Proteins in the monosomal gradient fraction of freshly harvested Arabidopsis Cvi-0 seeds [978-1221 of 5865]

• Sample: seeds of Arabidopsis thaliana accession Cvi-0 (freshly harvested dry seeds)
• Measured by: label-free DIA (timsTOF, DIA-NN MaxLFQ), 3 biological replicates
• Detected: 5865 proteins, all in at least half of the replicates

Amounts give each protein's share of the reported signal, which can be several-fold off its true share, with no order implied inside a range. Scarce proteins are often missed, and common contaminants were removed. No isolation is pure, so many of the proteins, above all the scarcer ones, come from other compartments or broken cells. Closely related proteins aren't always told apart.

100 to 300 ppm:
• ACT5/ACT2/ACT8 – Putative actin-5 [Q8RYC2]
• AIG2B – Protein AIG2 B [Q9MBH2]
• ALBA1 – Alba DNA/RNA-binding protein [Q93VA8]
• ALDH12A1 – Delta-1-pyrroline-5-carboxylate dehydrogenase 12A1, mitochondrial [Q8VZC3]
• ALDH2C4 – Aldehyde dehydrogenase family 2 member C4 [Q56YU0]
• At1g03680 – Thioredoxin M1, chloroplastic [O48737]
• At1g05350 – Ubiquitin-like modifier-activating enzyme 5 [O23034]
• At1g07080 – At1g07080/F10K1_15 [Q93VQ6]
• At1g11360 – AT1G11360 protein [C0Z2J1]
• At1g12230 – transaldolase [F4IC59]
• At1g14170 – F7A19.25 protein [Q9XI71]
• At1g14810 – aspartate-semialdehyde dehydrogenase [Q8VYI4]
• At1g18070 – T10F20.8 protein [Q9LMS7]
• At1g35190 – 2-oxoglutarate (2OG) and Fe(II)-dependent oxygenase superfamily protein [Q9C6F0]
• At1g53070 – Lectin-like protein At1g53070 [Q9LNN2]
• At1g54290 – Protein translation factor SUI1 homolog 2 [Q94JV4]
• At1g54780 – UPF0603 protein At1g54780, chloroplastic [Q9ZVL6]
• At1g64065 – Late embryogenesis abundant protein At1g64065 [Q6DST1]
• At1g64710 – Alcohol dehydrogenase-like 4 [Q8VZ49]
• At2g33210 – Chaperonin CPN60-like 1, mitochondrial [Q8L7B5]
• At3g02770 – Putative 4-hydroxy-4-methyl-2-oxoglutarate aldolase 1 [Q9M8R9]
• At3g05180 – GDSL esterase/lipase At3g05180 [Q9MAA1]
• At3g24170 – Glutathione reductase, cytosolic [P48641]
• At3g52300 – ATP synthase subunit d, mitochondrial [Q9FT52]
• At3g52990 – Pyruvate kinase [Q94KE3]
• At3g56820 – AT3g56820/T8M16_150 [Q94EG4]
• At4g02580 – NADH dehydrogenase [ubiquinone] flavoprotein 2, mitochondrial [O22769]
• At4g11040 – Probable protein phosphatase 2C 54 [Q9T010]
• At4g13200 – Uncharacterized protein At4g13200, chloroplastic [Q8LDV3]
• At4g13360 – 3-hydroxyisobutyryl-CoA hydrolase-like protein 3, mitochondrial [Q9T0K7]
• At4g20830 – Berberine bridge enzyme-like 19 [Q9SVG4]
• At4g31340 – AT4G31340 protein [Q8GUN1]
• At5g19440 – At5g19440 [Q29Q34]
• At5g50170 – C2 and GRAM domain-containing protein At5g50170 [Q9FGS8]
• At5g54000 – 2-oxoglutarate (2OG) and Fe(II)-dependent oxygenase superfamily protein [Q9FN27]
• At5g58100 – Transmembrane protein [F4KDI6]
• At5g61970 – Signal recognition particle subunit SRP68 [Q9FH46]
• CCT6A – T-complex protein 1 subunit zeta 1 [Q9M888]
• CLPP6 – ATP-dependent Clp protease proteolytic subunit 6, chloroplastic [Q9SAA2]
• CML13 – Probable calcium-binding protein CML13 [Q94AZ4]
• CPN60 – Chaperonin CPN60, mitochondrial [P29197]
• CSD3 – Superoxide dismutase [Cu-Zn] 3 [Q9FK60]
• CSY3 – Citrate synthase 3, peroxisomal [Q9SJH7]
• CYS4 – Cysteine proteinase inhibitor 4 [Q84WT8]
• DBP – Remorin [O80837]
• DIM1B – Ribosomal RNA small subunit methyltransferase, mitochondrial [Q9FK02]
• DRP2A – Dynamin-2A [Q9SE83]
• EIF5B1 – Eukaryotic translation initiation factor 5B [F4I420]
• F17A17.6 – thiohydroximate-O-sulfate sulfate/sulfur-lyase (nitrile-forming) [Q9S7W4]
• FBA1 – Fructose-bisphosphate aldolase 1, chloroplastic [Q9SJU4]
• FSD1 – Superoxide dismutase [Fe] 1, chloroplastic [P21276]
• FTSH5 – ATP-dependent zinc metalloprotease FTSH 5, chloroplastic [Q9FH02]
• GH3.15 – Indole-3-acetic acid-amido synthetase GH3.15 [Q8GZ29]
• GLN2 – Glutamine synthetase, chloroplastic/mitochondrial [Q43127]
• GLO1/GLO2 – Glycolate oxidase 1 [Q9LRR9]
• GLPK – Glycerol kinase [Q9M8L4]
• GLT1 – Glutamate synthase 1 [NADH], chloroplastic [Q9LV03]
• GRV2 – DnaJ homolog subfamily C GRV2 [F4IVL6]
• HMGCL – Hydroxymethylglutaryl-CoA lyase, mitochondrial [O81027]
• HSP70-17 – Heat shock 70 kDa protein 17 [F4JMJ1]
• IIL1 – 3-isopropylmalate dehydratase large subunit, chloroplastic [Q94AR8]
• IMPA2 – Importin subunit alpha-2 [F4JL11]
• IPS2 – Inositol-3-phosphate synthase isozyme 2 [Q38862]
• ISE4 – RuvB-like helicase [Q9FJW0]
• KO – Ent-kaurene oxidase, chloroplastic [Q93ZB2]
• LAP3/LAP2 – Leucine aminopeptidase 3, chloroplastic [Q8RX72]
• LSM3B/LSM3A – Sm-like protein LSM3B [Q9C6K5]
• LYM1 – LysM domain-containing GPI-anchored protein 1 [Q93ZH0]
• MDAR1 – Monodehydroascorbate reductase 1, peroxisomal [Q9LFA3]
• MEE23 – Monolignol oxidoreductase AtBBE-like 15 [O64743]
• MORF8 – Multiple organellar RNA editing factor 8, chloroplastic/mitochondrial [Q9LKA5]
• MTHFR1 – Methylenetetrahydrofolate reductase (NADH) 1 [Q9SE60]
• NBR1 – Protein NBR1 homolog [Q9SB64]
• NERD1 – FG-GAP repeat-containing protein [F4J381]
• NHX6 – Sodium/hydrogen exchanger 6 [Q8RWU6]
• NMD3 – 60S ribosomal export protein NMD3 [Q9SI58]
• OEP61 – Outer envelope protein 61 [B7ZWR6]
• PCNA/PCNA2 – Proliferating cellular nuclear antigen 1 [Q9M7Q7]
• PDIL2-3 – Protein disulfide-isomerase 2-3 [O48773]
• PGI1 – Glucose-6-phosphate isomerase 1, chloroplastic [Q8H103]
• PHOS32 – Universal stress protein PHOS32 [Q8VYN9]
• PPC1 – Phosphoenolpyruvate carboxylase 1 [Q9MAH0]
• PVA12 – Vesicle-associated protein 1-2 [Q9SHC8]
• RABA1A – Ras-related protein RABA1a [P28185]
• RABB1B – Ras-related protein RABB1b [Q38922]
• RANBP1C – Ran-binding protein 1 homolog c [P92985]
• RBP45B – Polyadenylate-binding protein RBP45B [Q9SAB3]
• RIN1 – RuvB-like protein 1 [Q9FMR9]
• RPL6 – Large ribosomal subunit protein uL6c [O23049]
• RPL9D – Large ribosomal subunit protein uL6x [Q9SZX9]
• RPN2 – Dolichyl-diphosphooligosaccharide--protein glycosyltransferase subunit 2 [Q93Z16]
• RPN2B – 26S proteasome non-ATPase regulatory subunit 1 homolog B [Q9MAT0]
• RTNLB2 – Reticulon-like protein B2 [Q9SUT9]
• RUB2/RUB1 – Ubiquitin-NEDD8-like protein RUB2 [Q8RUC6]
• SCPL20 – Serine carboxypeptidase-like 20 [Q8L7B2]
• SEC3A – Exocyst complex component SEC3A [Q9SX85]
• UBP6 – Ubiquitin carboxyl-terminal hydrolase 6 [Q949Y0]
• UGE3 – Bifunctional UDP-glucose 4-epimerase and UDP-xylose 4-epimerase 3 [Q8LDN8]
• UPP – Uracil phosphoribosyltransferase, chloroplastic [Q9M336]
• UVR8 – Ultraviolet-B receptor UVR8 [Q9FN03]
• VHA-D – V-type proton ATPase subunit D [Q9XGM1]

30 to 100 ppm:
• AAE5 – Probable acyl-activating enzyme 5, peroxisomal [Q9FFE6]
• AAO4 – Aldehyde oxidase 4 [Q7G191]
• ACLB-2 – ATP-citrate synthase beta chain protein 2 [Q9FGX1]
• ACO3 – Aconitate hydratase 3, mitochondrial [Q9SIB9]
• AGP31 – Non-classical arabinogalactan protein 31 [Q9FZA2]
• AL7/AL6 – PHD finger protein ALFIN-LIKE 7 [Q8LA16]
• ANN1 – Annexin D1 [Q9SYT0]
• APT1 – Adenine phosphoribosyltransferase 1, chloroplastic [P31166]
• APXS – L-ascorbate peroxidase S, chloroplastic/mitochondrial [Q42592]
• ARPN – Basic blue protein [Q8LG89]
• ASP3 – Aspartate aminotransferase 3, chloroplastic [P46644]
• At1g03120 – Late embryogenesis abundant protein 3 [Q9SA57]
• At1g07040 – 2-oxoadipate dioxygenase/decarboxylase, chloroplastic [Q9LMJ7]
• At1g08370 – mRNA-decapping enzyme-like protein [Q9SJF3]
• At1g09580 – Transmembrane emp24 domain-containing protein p24delta3 [Q6IDL4]
• At1g24735 – S-adenosyl-L-methionine-dependent methyltransferases superfamily protein [F4IAT4]
• At1g48750 – Bifunctional inhibitor/lipid-transfer protein/seed storage 2S albumin superfamily protein [Q94AQ3]
• At1g52740 – Probable histone H2A variant 3 [Q9C944]
• At1g62060 – UPF0540 protein At1g62060 [O04573]
• At1g65020 – At1g65020 [Q5XF12]
• At2g25890 – Oleosin [O82308]
• At2g40600 – Appr-1-p processing enzyme family protein [Q8H114]
• At2g45990 – AT2G45990 protein [O82790]
• At3g02420 – AT3g02420/F16B3_5 [Q9M898]
• At3g03320 – At3g03320 [Q9SRN6]
• At3g03330 – AT3g03330/T21P5_25 [Q8L7U0]
• At3g04600 – Tryptophan--tRNA ligase, cytoplasmic [Q9SR15]
• At3g04830 – ER membrane protein complex subunit 2 [Q9CAU9]
• At3g08840 – D-alanine-D-alanine ligase family [A0A1I9LPE3]
• At3g11780 – MD-2-related lipid recognition domain-containing protein / ML domain-containing protein [F4J7G5]
• At3g15090 – AT3g15090/K15M2_24 [Q9LK96]
• At3g15180 – ARM repeat superfamily protein [F4IXH9]
• At3g17940 – Aldose 1-epimerase [Q9LVH6]
• At3g25160 – At3g25160 [Q5PNU5]
• At3g28720 – Transmembrane protein [A0A1I9LQC2]
• At4g17830 – Acetylornithine deacetylase [Q9C5C4]
• At4g22670 – FAM10 family protein At4g22670 [Q93YR3]
• At4g34480 – Glucan endo-1,3-beta-glucosidase 7 [Q9M069]
• At4g38370 – Phosphoglycerate mutase family protein [Q0WW53]
• At5g10920 – Argininosuccinate lyase, chloroplastic [Q9LEU8]
• At5g25754 – Eukaryotic translation initiation factor 3 subunit L [F4JY76]
• At5g41770 – Crooked neck protein, putative / cell cycle protein [F4JZX8]
• At5g53270/At5g53260 – Late embryogenesis abundant protein 50 [Q9FK14]
• ATP4 – ATP synthase protein MI25 [Q04613]
• ATTI4 – Defensin-like protein 196 [Q8RYE7]
• BETAC-AD/BETAB-AD – Beta-adaptin-like protein C [O81742]
• BGLU15 – Beta-glucosidase 15 [O64879]
• BIG5 – Brefeldin A-inhibited guanine nucleotide-exchange protein 5 [F4IXW2]
• BTF3 – Basic transcription factor 3 [Q9SMW7]
• CCOAOMT1 – Caffeoyl-CoA O-methyltransferase 1 [O49499]
• COX2 – Cytochrome c oxidase subunit 2 [P93285]
• CSP1 – Cold shock protein 1 [O65639]
• CSY1/CSY3 – Citrate synthase 1, peroxisomal [Q9LXS7]
• CYP19-4/CYP20-1 – Peptidyl-prolyl cis-trans isomerase CYP19-4 [Q8LDP4]
• CYP702A6 – Cytochrome P450, family 702, subfamily A, polypeptide 6 [F4JK32]
• CYP71A15 – Cytochrome P450 71A15 [P58046]
• CYP71B14 – Cytochrome P450 71B14 [P58051]
• CYP73A5 – Trans-cinnamate 4-monooxygenase [P92994]
• CYTB5-D – Cytochrome B5 isoform D [Q9ZWT2]
• DAA1 – P-loop containing nucleoside triphosphate hydrolases superfamily protein [F4I5A3]
• DDB1A – DNA damage-binding protein 1a [Q9M0V3]
• DHAR3 – Glutathione S-transferase DHAR3, chloroplastic [Q8LE52]
• DIM – Delta(24)-sterol reductase [Q39085]
• DL3675W – At4g15260 [Q8GYB0]
• dl3740c – HSR201-like protein [O23392]
• DRP3B – Dynamin-related protein 3B [Q8LFT2]
• ECA1/ECA4 – Calcium-transporting ATPase 1, endoplasmic reticulum-type [P92939]
• ECI2 – Enoyl-CoA delta isomerase 2, peroxisomal [O23299]
• ECR1 – NEDD8-activating enzyme E1 catalytic subunit [O65041]
• EMB2360 – Glutathione reductase, chloroplastic [P42770]
• ERF1-1 – Eukaryotic peptide chain release factor subunit 1-1 [Q39097]
• FACE1 – CAAX prenyl protease 1 homolog [Q8RX88]
• FAX3 – Protein FATTY ACID EXPORT 3, chloroplastic [Q9ZVH7]
• FIP1 – GEM-like protein 1 [Q9SE96]
• FKBP15-2 – Peptidyl-prolyl cis-trans isomerase FKBP15-2 [Q38936]
• FTSH1/FTSH5 – ATP-dependent zinc metalloprotease FTSH 1, chloroplastic [Q39102]
• GDCST – Aminomethyltransferase, mitochondrial [O65396]
• GET3A – ATPase GET3A [Q949M9]
• GET3B – ATPase GET3B [A1L4Y1]
• GLL23 – Inactive GDSL esterase/lipase-like protein 23 [Q8W4H8]
• GLO3/GLO4 – Peroxisomal (S)-2-hydroxyacid oxidase GLO3 [Q24JJ8]
• GRF5 – 14-3-3-like protein GF14 upsilon [P42645]
• GSTU16 – Glutathione S-transferase U16 [Q9XIF8]
• GYRA – DNA gyrase subunit A, chloroplastic/mitochondrial [Q9CAF6]
• HER2 – AT5g63620/MBK5_9 [Q93ZM6]
• HISN4 – Imidazole glycerol phosphate synthase hisHF, chloroplastic [Q9SZ30]
• HMGB1 – High mobility group B protein 1 [O49595]
• HSP70-9 – Heat shock 70 kDa protein 9, mitochondrial [Q8GUM2]
• KTI5 – Kunitz trypsin inhibitor 5 [Q9LMU2]
• LAP2 – Leucine aminopeptidase 2, chloroplastic [Q944P7]
• LCAT3 – Phospholipase A(1) LCAT3 [Q93V61]
• LKHA4 – Leucine aminopeptidase [Q9FY49]
• MAGO – Protein mago nashi homolog [O23676]
• MES10 – Methylesterase 10 [Q8S9K8]
• MOCS2 – Molybdopterin synthase catalytic subunit [O22827]
• MP3 – Probable steroid-binding protein 3 [Q9SK39]
• MPL12.1 – At5g46230 [Q9FL37]
• MRSA2 – Peptide methionine sulfoxide reductase A2 [Q9LY15]
• MSRB2 – Peptide methionine sulfoxide reductase B2, chloroplastic [Q9C5C8]
• MVD1 – Diphosphomevalonate decarboxylase MVD1, peroxisomal [O23722]
• NAD7 – NADH dehydrogenase [ubiquinone] iron-sulfur protein 2 [P93306]
• NPF7.2 – Protein NRT1/ PTR FAMILY 7.2 [Q8GXN2]
• OFUT1 – O-fucosyltransferase 1 [Q8W486]
• PAA2 – Proteasome subunit alpha type-6-B [O81147]
• PARP1 – Poly [ADP-ribose] polymerase 1 [Q9ZP54]
• PGMP – Phosphoglucomutase, chloroplastic [Q9SCY0]
• PHS2 – Alpha-glucan phosphorylase 2, cytosolic [Q9SD76]
• PMEI6 – Pectinesterase inhibitor 6 [O22244]
• POP2 – Gamma-aminobutyrate transaminase POP2, mitochondrial [Q94CE5]
• PPA6 – Soluble inorganic pyrophosphatase 6, chloroplastic [Q9LXC9]
• PRA1B2 – PRA1 family protein B2 [Q9SIY7]
• psbB – Photosystem II CP47 reaction center protein [P56777]
• psbE – Cytochrome b559 subunit alpha [P56779]
• PTAC16 – Protein PLASTID TRANSCRIPTIONALLY ACTIVE 16, chloroplastic [Q9STF2]
• RABF1 – Ras-related protein RABF1 [Q9CB01]
• RANBP1A – Ran-binding protein 1 homolog a [Q9LMK7]
• RCA – Ribulose bisphosphate carboxylase/oxygenase activase, chloroplastic [P10896]
• RER1A – Protein RER1A [O48670]
• RNJ – Ribonuclease J [Q84W56]
• rpl14 – Large ribosomal subunit protein uL14c [P56792]
• RPL15 – Large ribosomal subunit protein uL15c [P25873]
• RPL32A/RPL32B – Large ribosomal subunit protein eL32z [P49211]
• RPS26A/RPS26B/RPS26C – Small ribosomal subunit protein eS26y [P49206]
• RPT1B/RPT1A – 26S proteasome regulatory subunit 7 homolog B [Q9SSB4]
• SCP2 – Sterol carrier protein 2 [Q9FMN0]
• SDH5 – Succinate dehydrogenase subunit 5, mitochondrial [Q9SX77]
• SEC15B – Exocyst complex component SEC15B [F4JHH5]
• SEC221 – 25.3 kDa vesicle transport protein SEC22-1 [Q94AU2]
• SGR1/SGR2 – Magnesium dechelatase SGR1, chloroplastic [O82741]
• SKS6 – SKU5-similar 6 [F4I7X1]
• SPP2 – Probable sucrose-phosphatase 2 [Q9SJ66]
• T12C14_70 – Heme binding protein [Q9LZQ3]
• TAAC – Thylakoid ADP,ATP carrier protein, chloroplastic [Q9M024]
• TIC20-II – Protein TIC 20-II, chloroplastic [O82251]
• TIF3K1 – Eukaryotic translation initiation factor 3 subunit K [Q9SZA3]
• TPLATE – Protein TPLATE [F4J8D3]
• TWD40-2 – Transducin/WD40 repeat-like superfamily protein [F4KIH8]
• U2A' – U2 small nuclear ribonucleoprotein A' [P43333]
• UGGT – UDP-glucose:glycoprotein glucosyltransferase [Q0WL80]
• UGT89C1 – Flavonol 7-O-rhamnosyltransferase [Q9LNE6]
• UGT90A1 – UDP-glycosyltransferase 90A1 [Q9ZVX4]
• VPS29 – Vacuolar protein sorting-associated protein 29 [Q9STT2]
• XK2 – Xylulose kinase 2 [Q949W8]